**Protein content of the total membrane fraction of Vibrio cholerae N16961 (rows 1–238 of 1672)**

Wild-type Vibrio cholerae El Tor strain N16961 was grown overnight in LB broth. The cells were broken in a French press, and after debris was removed, membranes were pelleted by ultracentrifugation. This pellet holds both inner and outer membranes and was analysed by gel-based LC-MS/MS with spectral counting.

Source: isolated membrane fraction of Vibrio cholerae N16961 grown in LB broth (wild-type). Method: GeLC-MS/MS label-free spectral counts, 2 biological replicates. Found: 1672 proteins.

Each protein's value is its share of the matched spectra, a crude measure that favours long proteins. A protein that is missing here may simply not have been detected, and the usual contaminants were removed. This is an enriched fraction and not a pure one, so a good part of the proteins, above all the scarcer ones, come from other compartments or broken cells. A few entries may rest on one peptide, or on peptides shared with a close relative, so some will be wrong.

- VC_1492 (Glutamate dehydrogenase) [Q9KRZ1]  4.7%
- ompU (Outer membrane protein U) [P0C6Q6]  4.3%
- VC_2414 (Pyruvate dehydrogenase E1 component) [Q9KPF4]  2.7%
- groEL1 (Chaperonin GroEL 1) [Q9KNR7]  1.8%
- VC_2087 (Oxoglutarate dehydrogenase (succinyl-transferring)) [Q9KQB3]  1.7%
- rpoC (DNA-directed RNA polymerase subunit beta') [Q9KV29]  1.4%
- rpoB (DNA-directed RNA polymerase subunit beta) [Q9KV30]  1.3%
- VC_A0576 (Heme transport protein HutA) [Q9KM13]  1.3%
- VC_2089 (Succinate dehydrogenase flavoprotein subunit) [Q9KQB1]  1.1%
- lpd (Dihydrolipoyl dehydrogenase) [Q9KPF6]  1%
- atpD (ATP synthase subunit beta) [Q9KNH5]  1%
- atpA (ATP synthase subunit alpha) [Q9KNH3]  0.89%
- VC_2086 (Dihydrolipoyllysine-residue succinyltransferase component of 2-oxoglutarate dehydrogenase complex) [Q9KQB4]  0.88%
- flaC (Flagellin C) [P0C6C5]  0.84%
- VC_1854 (Porin, putative) [Q9KQZ3]  0.82%
- VC_1043 (Long-chain fatty acid transport protein) [Q9KT62]  0.79%
- flaD (Flagellin D) [P0C6C6]  0.76%
- flaB (Flagellin B) [P0C6C4]  0.63%
- nutA (5'-nucleotidase) [Q9KQ30]  0.6%
- irgA (Iron-regulated outer membrane virulence protein) [P0C6R0]  0.59%
- VC_2656 (Fumarate reductase flavoprotein subunit) [Q9KNS5]  0.58%
- nqrA (Na(+)-translocating NADH-quinone reductase subunit A) [Q9KPS1]  0.57%
- VC_A0923 (Methyl-accepting chemotaxis protein) [Q9KL26]  0.56%
- VC_2413 (Acetyltransferase component of pyruvate dehydrogenase complex) [Q9KPF5]  0.54%
- fusA2 (Elongation factor G 2) [Q9KPM5]  0.53%
- VC_2213 (Outer membrane protein OmpA) [H9L4R9]  0.53%
- VC_0972 (Porin, putative) [Q9KTD0]  0.52%
- tufB/tufA (Elongation factor Tu-B) [Q9KUZ6]  0.52%
- secA (Protein translocase subunit SecA) [Q9KPH4]  0.5%
- flaA (Flagellin A) [P0C6C3]  0.49%
- lamB (Maltoporin) [Q56652]  0.49%
- tolC (Outer membrane protein TolC) [Q9K2Y1]  0.48%
- rnr (Ribonuclease R) [Q9KNY1]  0.47%
- atpF (ATP synthase subunit b) [Q9KNH1]  0.47%
- glnAv (Glutamine synthetase) [Q9KNJ2]  0.47%
- viuA (Ferric vibriobactin receptor ViuA) [P0C6R1]  0.45%
- VC_2013 (PTS system glucose-specific EIICB component) [Q9KQI5]  0.43%
- VC_1033 (Cation transport ATPase, E1-E2 family) [Q9KT72]  0.43%
- VC_1985 (Long-chain-fatty-acid--CoA ligase) [Q9KQL3]  0.42%
- nqrF (Na(+)-translocating NADH-quinone reductase subunit F) [Q9X4Q8]  0.42%
- VC_0566 (Periplasmic serine endoprotease DegP-like) [Q9KUF5]  0.4%
- VC_1298 (Methyl-accepting chemotaxis protein) [Q9KSF8]  0.4%
- VC_1918 (Peptidyl-prolyl cis-trans isomerse D) [Q9KQT0]  0.4%
- tnaA (Tryptophanase) [Q9KN05]  0.38%
- VC_0575 (Ubiquinol--cytochrome c reductase, cytochrome c1) [Q9KUE6]  0.38%
- VC_1950 (Trimethylamine-N-oxide reductase) [Q9KQP8]  0.37%
- bamA (Outer membrane protein assembly factor BamA) [Q9KPW0]  0.37%
- VC_0251 (Acyl protein synthase/acyl-CoA reductase RfbN) [Q9KV99]  0.36%
- VC_1894 (Penicillin-binding protein activator LpoB) [Q9KQV4]  0.36%
- prs (Ribose-phosphate pyrophosphokinase) [Q9KQ22]  0.36%
- VC_0554 (Protease, insulinase family/protease, insulinase family) [Q9KUG7]  0.35%
- ompV (Outer membrane protein OmpV) [P06111]  0.35%
- fadJ (Fatty acid oxidation complex subunit alpha) [Q9KT58]  0.35%
- VC_2088 (Succinate dehydrogenase iron-sulfur subunit) [Q9KQB2]  0.35%
- ppk (Polyphosphate kinase) [Q9KU07]  0.35%
- ompW (Outer membrane protein W) [P17266]  0.34%
- VC_A0906 (Methyl-accepting chemotaxis protein) [Q9KL42]  0.34%
- VC_A1069 (Methyl-accepting chemotaxis protein) [Q9KKN3]  0.34%
- rpoA (DNA-directed RNA polymerase subunit alpha) [Q9KP08]  0.33%
- VC_0200 (Iron(III) compound receptor) [Q9KVE6]  0.32%
- VC_1248 (Methyl-accepting chemotaxis protein) [Q9KSK8]  0.32%
- VC_1154 (Outer membrane protein beta-barrel domain-containing protein) [Q9KSV2]  0.31%
- VC_2341 (Long-chain-fatty-acid--CoA ligase, putative) [Q9KPM6]  0.31%
- VC_A0975 (Endopeptidase La) [Q9KKX5]  0.31%
- VC_0354 (Peptidyl-prolyl cis-trans isomerase) [Q9KV04]  0.31%
- VC_2161 (Methyl-accepting chemotaxis protein) [Q9KQ43]  0.31%
- lptD (LPS-assembly protein LptD) [Q9KUR9]  0.31%
- lpoA (Penicillin-binding protein activator LpoA) [Q9KUE0]  0.3%
- ftsH (ATP-dependent zinc metalloprotease FtsH) [Q9KU86]  0.3%
- VC_1740 (Acyl-coenzyme A dehydrogenase) [Q9KRA2]  0.3%
- VC_1439 (Cbb3-type cytochrome c oxidase subunit) [Q9KS22]  0.3%
- atpG (ATP synthase gamma chain) [Q9KNH4]  0.29%
- VC_0947 (Serine-type D-Ala-D-Ala carboxypeptidase) [Q9KTF5]  0.29%
- VC_1039 (AsmA protein) [Q9KT66]  0.28%
- pckA (Phosphoenolpyruvate carboxykinase (ATP)) [Q9KNK0]  0.27%
- glpK (Glycerol kinase) [Q9KLJ9]  0.27%
- VC_2092 (Citrate synthase) [Q9KQA8]  0.26%
- VC_0245 (RfbG protein) [Q9KVA4]  0.26%
- VC_0550 (Oxaloacetate decarboxylase, alpha subunit) [Q9KUH1]  0.26%
- metQ (Probable D-methionine-binding lipoprotein MetQ) [Q9KTJ7]  0.26%
- maeA (NAD-dependent malic enzyme) [Q9KSR8]  0.26%
- rpsD (Small ribosomal subunit protein uS4) [Q9KP07]  0.26%
- VC_A0657 (Glycerol-3-phosphate dehydrogenase) [Q9KLT4]  0.26%
- VC_2305 (Outer membrane protein OmpK) [Q9KPR1]  0.25%
- VC_1757 (Transporter, AcrB/D/F family) [Q9KR85]  0.25%
- atpH (ATP synthase subunit delta) [Q9KNH2]  0.25%
- pal (Peptidoglycan-associated protein) [Q9KR12]  0.25%
- rpsC (Small ribosomal subunit protein uS3) [Q9KNZ0]  0.25%
- VC_2298 (Lipoprotein, putative) [Q9KPR8]  0.25%
- hflK (Protein HflK) [Q9KV09]  0.24%
- VC_1872 (AAA_PrkA domain-containing protein) [Q9KQX5]  0.24%
- lon (Lon protease) [Q9KQS8]  0.24%
- VC_0995 (PTS system, N-acetylglucosamine-specific IIABC component) [Q9KTA8]  0.24%
- VC_0604 (Aconitate hydratase B) [Q9KUB8]  0.24%
- rpsB (Small ribosomal subunit protein uS2) [Q9KPV2]  0.23%
- VC_0573 (Ubiquinol-cytochrome c reductase iron-sulfur subunit) [Q9KUE8]  0.23%
- nqrC (Na(+)-translocating NADH-quinone reductase subunit C) [P0C6E0]  0.22%
- VC_1663 (Heat shock protein HslJ) [Q9KRH9]  0.22%
- VC_2657 (Fumarate reductase iron-sulfur subunit) [Q9KNS4]  0.21%
- VC_A0563 (NAD(P) transhydrogenase subunit alpha) [Q9KM26]  0.21%
- VC_2063 (Phosphorelay protein LuxU) [Q9KQD7]  0.2%
- VC_0409 (MSHA pilin protein MshA) [H9L4Q5]  0.2%
- rne (Ribonuclease E) [Q9KQG8]  0.2%
- pepA (Cytosol aminopeptidase) [P0C6E1]  0.2%
- VC_0216 (Methyl-accepting chemotaxis protein) [Q9KVD0]  0.2%
- VC_1905 (Alanine dehydrogenase) [Q9KQU3]  0.2%
- rpsE (Small ribosomal subunit protein uS5) [Q9KP01]  0.2%
- btuB (Vitamin B12 transporter BtuB) [Q9KVI9]  0.19%
- hflC (Protein HflC) [Q9KV08]  0.19%
- VC_A0977 (ABC transporter, ATP-binding protein) [Q9KKX3]  0.19%
- VC_A1034 (Methyl-accepting chemotaxis protein) [Q9KKR7]  0.19%
- pepB (Peptidase B) [Q9KTX5]  0.19%
- VC_1313 (Methyl-accepting chemotaxis protein) [Q9KSE4]  0.19%
- VC_1091 (Oligopeptide ABC transporter, periplasmic oligopeptide-binding protein) [Q9KT14]  0.18%
- VC_0976 (Protein QmcA) [Q9KTC6]  0.18%
- secD (Protein translocase subunit SecD) [Q9KTY7]  0.18%
- VC_1844 (Cytochrome d ubiquinol oxidase, subunit I) [Q9KR03]  0.18%
- gyrB (DNA gyrase subunit B) [Q9KVX3]  0.18%
- ftsZ (Cell division protein FtsZ) [Q9KPH1]  0.17%
- VC_1915 (30S ribosomal protein S1) [Q9KQT3]  0.17%
- VC_1994 (Protease 4) [Q9KQK4]  0.17%
- rplE (Large ribosomal subunit protein uL5) [Q9KNZ6]  0.17%
- fadI (3-ketoacyl-CoA thiolase) [Q9KT59]  0.17%
- VC_0490 (Plasmid-related protein) [Q9KUM5]  0.17%
- VC_1485 (DUF3466 family protein) [Q9KRZ8]  0.17%
- eno (Enolase) [Q9KPC5]  0.17%
- gyrA (DNA gyrase subunit A) [Q9KSJ8]  0.16%
- VC_1756 (Periplasmic linker protein, putative) [Q9KR86]  0.16%
- malT (HTH-type transcriptional regulator MalT) [Q9KNF3]  0.16%
- tkt2/tkt1 (Transketolase 2) [Q9KLW7]  0.16%
- ribH (6,7-dimethyl-8-ribityllumazine synthase) [Q9KPU4]  0.16%
- VC_1951 (Cytochrome c-type protein) [Q9KQP7]  0.16%
- VC_2033 (Aldehyde-alcohol dehydrogenase) [Q9KQG5]  0.16%
- groEL2 (Chaperonin GroEL 2) [Q9KLC6]  0.15%
- VC_1441 (Cytochrome c oxidase, subunit CcoO) [Q9KS20]  0.15%
- dxs (1-deoxy-D-xylulose-5-phosphate synthase) [Q9KTL3]  0.15%
- rpsG (Small ribosomal subunit protein uS7) [Q9KUZ8]  0.15%
- acsA (Acetyl-coenzyme A synthetase) [Q9KV59]  0.15%
- VC_0239 (NodB homology domain-containing protein) [Q9KVA7]  0.15%
- recA (Protein RecA) [P45383]  0.15%
- VC_1198 (FAD-binding PCMH-type domain-containing protein) [Q9KSQ8]  0.15%
- VC_0170 (Peptide ABC transporter, ATP-binding protein) [Q9KVH6]  0.14%
- VC_0402 (MSHA biogenesis protein MshL) [Q9KUV9]  0.14%
- VC_0622 (Histidine kinase) [Q9KUA1]  0.14%
- VC_2614 (Cyclic AMP receptor protein) [Q9KNW6]  0.14%
- VC_0018 (16 kDa heat shock protein A) [Q9KVX0]  0.14%
- VC_0118 (Uroporphyrin-III C-methyltransferase, putative) [Q9KVM3]  0.14%
- VC_A1084 (Toxin secretion ATP-binding protein) [Q9KKL9]  0.14%
- rpsH (Small ribosomal subunit protein uS8) [Q9KNZ8]  0.14%
- VC_2231 (Acyl-coenzyme A dehydrogenase) [Q9KPY1]  0.13%
- VC_A0663 (Methyl-accepting chemotaxis protein) [Q9KLS8]  0.13%
- VC_0260 (Mannosyl-transferase) [H9L4R0]  0.13%
- sucC (Succinate--CoA ligase [ADP-forming] subunit beta) [Q9KQB5]  0.13%
- rplA (Large ribosomal subunit protein uL1) [Q9KV33]  0.13%
- VC_2333 (Ribosomal protein S6 modification protein-related protein) [Q9KPN3]  0.13%
- guaB (Inosine-5'-monophosphate dehydrogenase) [Q9KTW3]  0.13%
- VC_2197 (Flagellar hook protein FlgE) [Q9KQ10]  0.13%
- VC_A0895 (Chemotactic transducer-related protein) [Q9KL53]  0.13%
- mrcA (Penicillin-binding protein 1A) [Q9KNU5]  0.12%
- VC_1993 (2,4-dienoyl-CoA reductase) [Q9KQK5]  0.12%
- katG (Catalase-peroxidase) [Q9KRS6]  0.12%
- mreB (Cell shape-determining protein MreB) [H9L4S9]  0.12%
- VC_0574 (Cytochrome b) [Q9KUE7]  0.12%
- dnaJ (Chaperone protein DnaJ) [O34242]  0.12%
- VC_A0738 (TraF protein) [Q9KLK5]  0.12%
- VC_0164 (Multidrug resistance protein, putative) [Q9KVI2]  0.12%
- mdh (Malate dehydrogenase) [Q9KUT3]  0.12%
- rplB (Large ribosomal subunit protein uL2) [Q9KNY7]  0.12%
- rplN (Large ribosomal subunit protein uL14) [Q9KNZ4]  0.12%
- VC_A1082 (GGDEF domain-containing protein) [Q9KKM1]  0.12%
- VC_1643 (Methyl-accepting chemotaxis protein) [Q9KRJ7]  0.12%
- VC_2698 (Aspartate ammonia-lyase) [Q9KNN3]  0.12%
- rpsM (Small ribosomal subunit protein uS13) [Q9KP05]  0.12%
- hlyB (Methyl-accepting chemotaxis protein HlyB) [P15492]  0.11%
- VC_0159 (RNA-binding protein) [Q9KVI6]  0.11%
- rplC (Large ribosomal subunit protein uL3) [Q9KNY4]  0.11%
- VC_1754 (Paraquat-inducible protein B) [Q9KR88]  0.11%
- VC_1547 (Biopolymer transport protein ExbB-related protein) [Q9KRT8]  0.11%
- yidC (Membrane protein insertase YidC) [Q9KVY4]  0.11%
- pta (Phosphate acetyltransferase) [Q9KT08]  0.11%
- rpsI (Small ribosomal subunit protein uS9) [Q9KUF0]  0.11%
- VC_0731 (Alkyl hydroperoxide reductase C) [Q9KTZ9]  0.11%
- lldD (L-lactate dehydrogenase) [Q9KKW6]  0.11%
- atpC (ATP synthase epsilon chain) [Q9KNH6]  0.11%
- gmd (GDP-mannose 4,6-dehydratase) [Q06952]  0.11%
- bamB (Outer membrane protein assembly factor BamB) [Q9KTW8]  0.11%
- VC_1890 (NADH dehydrogenase) [Q9KQV8]  0.11%
- VC_1321 (Transgly domain-containing protein) [Q9KSD7]  0.11%
- VC_A0270 (Serine-type D-Ala-D-Ala carboxypeptidase) [Q9KMQ0]  0.11%
- VC_1064 (Lipoprotein-related protein) [Q9KT41]  0.11%
- rplM (Large ribosomal subunit protein uL13) [Q9KUF1]  0.1%
- VC_1987 (Outer membrane lipoprotein Slp, putative) [Q9KQL1]  0.1%
- pnp (Polyribonucleotide nucleotidyltransferase) [Q9KU76]  0.1%
- VC_1909 (DNA repair protein) [Q9KQT9]  0.1%
- VC_0132 (Lipoprotein) [Q9KVL0]  0.1%
- VC_1898 (Methyl-accepting chemotaxis protein) [Q9KQV0]  0.1%
- bamC (Outer membrane protein assembly factor BamC) [Q9KQ48]  0.1%
- accD (Acetyl-coenzyme A carboxylase carboxyl transferase subunit beta) [Q9KTA3]  0.1%
- capV (cGAMP-activated phospholipase) [Q9KVG8]  0.099%
- VC_1094 (Oligopeptide ABC transporter, ATP-binding protein) [Q9KT11]  0.098%, seen in 1 of 2
- VC_2000 (Glyceraldehyde-3-phosphate dehydrogenase) [Q9KQJ8]  0.098%
- pyrB (Aspartate carbamoyltransferase catalytic subunit) [Q9KP66]  0.097%
- VC_0168 (Cytochrome c5) [Q9KVH8]  0.096%
- msbA (ATP-dependent lipid A-core flippase) [Q9KQW9]  0.095%
- VC_0973 (Lipoprotein) [Q9KTC9]  0.093%
- lpp (Major outer membrane lipoprotein Lpp) [Q9KNA6]  0.093%
- rpoD (RNA polymerase sigma factor RpoD) [Q9KUK1]  0.092%
- VC_A1083 (EAL domain-containing protein) [Q9KKM0]  0.092%
- VC_1141 (Isocitrate dehydrogenase) [Q9KSW5]  0.091%
- rplI (Large ribosomal subunit protein bL9) [Q9KUY9]  0.091%
- VC_0112 (Cytochrome c4) [Q9KVM9]  0.09%
- htpG (Chaperone protein HtpG) [P22359]  0.09%
- VC_A1033 (Extracellular solute-binding protein, putative) [Q9KKR8]  0.088%
- lptE (LPS-assembly lipoprotein LptE) [Q9KTE8]  0.088%
- VC_2202 (Chemotaxis protein CheV) [Q9KQ05]  0.088%
- VC_A0921 (PlsC domain-containing protein) [Q9KL28]  0.088%
- VC_2483 (Acetolactate synthase) [Q9KP90]  0.088%
- ffh (Signal recognition particle protein) [Q9KUG1]  0.087%
- VC_A0176 (Methyl-accepting chemotaxis protein) [Q9KMZ0]  0.087%
- VC_0300 (Cyclic nucleotide-binding domain-containing protein) [Q9KV57]  0.087%
- VC_0036 (FixG-related protein) [Q9KVV3]  0.087%
- rpsF (Small ribosomal subunit protein bS6) [Q9KUZ2]  0.086%
- VC_1367 (GGDEF family protein) [Q9KS92]  0.085%
- VC_A0552 (Fatty acid cis/trans isomerase) [Q9KM37]  0.085%
- VC_1256 (Ribonucleoside-diphosphate reductase) [Q9KSK0]  0.085%
- rpsK (Small ribosomal subunit protein uS11) [P66367]  0.085%
- VC_1904 (Leucine-responsive regulatory protein) [Q9KQU4]  0.083%
- accA (Acetyl-coenzyme A carboxylase carboxyl transferase subunit alpha) [Q9KPW8]  0.082%
- rho (Transcription termination factor Rho) [Q9KV50]  0.082%
- VC_2462 (Signal peptidase I) [Q9KPB1]  0.082%
- VC_2289 (FAD:protein FMN transferase) [Q9KPS3]  0.082%
- VC_A0985 (Oxidoreductase/iron-sulfur cluster-binding protein) [Q9KKW5]  0.081%
- lysS (Lysine--tRNA ligase) [Q9KU60]  0.081%
- VC_0199 (Hemolysin secretion ATP-binding protein, putative) [Q9KVE7]  0.08%
- VC_2451 (GTP pyrophosphokinase) [H9L4Q9]  0.08%
- VC_2041 (Hydrolase) [Q9KQF7]  0.08%
- VC_1437 (Cation transport ATPase, E1-E2 family) [Q9KS24]  0.08%
- VC_0480 (Small-conductance mechanosensitive channel) [Q9KUN5]  0.08%

Outer membrane porins such as OmpU, OmpA and the putative porins VC_1854 and VC_0972 rank near the top together with iron-uptake receptors (HutA, IrgA, ViuA), respiratory complexes and flagellins. Abundant cytoplasmic enzymes also rank highly, among them glutamate dehydrogenase, pyruvate and oxoglutarate dehydrogenase components, GroEL and RNA polymerase. This is expected of a crude high-speed pellet, which carries over large soluble complexes and flagellar filaments.